== Uncharacterized protein (CTNNA1), Cavia porcellus ==

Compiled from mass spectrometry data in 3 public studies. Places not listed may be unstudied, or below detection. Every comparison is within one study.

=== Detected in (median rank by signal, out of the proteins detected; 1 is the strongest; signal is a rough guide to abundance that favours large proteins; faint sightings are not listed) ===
• choroid  rank 91 of 6700 (1 study)
• sclera  rank 140 of 6100 (1 study)
• retina  rank 460 of 6600 (1 study)
• cochlea  rank 780 of 1300 (1 study)

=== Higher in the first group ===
• aortic constriction plus isoproterenol heart failure vs sham control, in left ventricle free wall of guinea pig hearts: 1.6× (n=4)

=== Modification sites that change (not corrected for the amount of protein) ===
• S296 phosphorylation (XP_003477455.1): aortic constriction plus isoproterenol heart failure vs sham control, in left ventricle free wall of guinea pig hearts: 1.4× lower (n=4)